Cpn2, Carboxypeptidase N subunit 2 in Rattus norvegicus

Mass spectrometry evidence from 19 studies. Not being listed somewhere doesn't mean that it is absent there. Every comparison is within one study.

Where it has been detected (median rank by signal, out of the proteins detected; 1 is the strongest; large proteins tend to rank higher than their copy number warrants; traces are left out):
blood plasma [#69 of 230 (3 studies, 69 to 79)]
cerebrospinal fluid [#280 of 990 (1 study)]
cochlea [#1000 of 2000 (1 study)]
lung [#2200 of 7600 (2 studies, 2000 to 2400)]
heart left ventricle [#1600 of 3900 (1 study)]
right atrium [#2200 of 5700 (1 study)]
left atrium [#2300 of 5600 (1 study)]
heart [#2600 of 5500 (4 studies, 930 to 3800)]
left ventricle [#2600 of 5400 (1 study)]
right ventricle [#2700 of 5300 (1 study)]
liver [#2600 of 4300 (4 studies, 2200 to 3500)]
neurointermediate lobe of pituitary [#4700 of 7400 (2 studies, 4600 to 4800)]

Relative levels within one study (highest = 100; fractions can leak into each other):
lung 100, kidney 15

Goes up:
lung tissue of rats | 3 h after oleic acid vs before treatment | 4.7× (n=3)
lung tissue of rats | 6 h after oleic acid vs before treatment | 3.8× (n=3)
spinal cord of adult Sprague-Dawley rats | cryoapplication spinal cord injury site vs intact (15 h) | 4× (n=2)

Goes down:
liver of adult female Wistar rats | pregnancy (day 18 of gestation) vs non-pregnant | 1.6× (n=7)

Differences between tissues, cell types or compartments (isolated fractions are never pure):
Rattus norvegicus | lung vs kidney | 6.3× higher (n=4)